Title: MTX1 (Metaxin-1), Macaca fascicularis [Q4R3I0]

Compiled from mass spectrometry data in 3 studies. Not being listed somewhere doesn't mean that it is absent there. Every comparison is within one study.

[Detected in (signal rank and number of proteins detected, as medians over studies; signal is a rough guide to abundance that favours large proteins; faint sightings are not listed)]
cerebral cortex [rank 1900 of 5300 (1 study)]
spinal cord [rank 2800 of 5200 (1 study)]
liver [rank 2600 of 4300 (1 study)]

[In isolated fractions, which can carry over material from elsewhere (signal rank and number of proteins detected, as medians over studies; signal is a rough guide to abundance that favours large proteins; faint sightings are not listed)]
cerebral cortex, synaptosomes [rank 1800 of 7900 (1 study)]